**I79_023004 – Serrate RNA effector molecule-like in Cricetulus griseus [G3IGS8]**

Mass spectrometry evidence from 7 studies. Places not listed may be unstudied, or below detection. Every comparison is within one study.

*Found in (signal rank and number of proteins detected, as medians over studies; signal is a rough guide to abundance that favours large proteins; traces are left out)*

• CHO-K1GS cells: rank 410 of 4700 (1 study)
• CHO-K1 cells: rank 520 of 3700 (4 studies, 420 to 710)
• CHO cells: rank 370 of 1100 (1 study)
• V79 cells: rank 650 of 2200 (1 study)

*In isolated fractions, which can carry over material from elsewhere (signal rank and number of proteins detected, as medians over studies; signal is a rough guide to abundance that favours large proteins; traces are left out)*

• CHO cells, subcellular fractions pooled: rank 1000 of 4600 (1 study)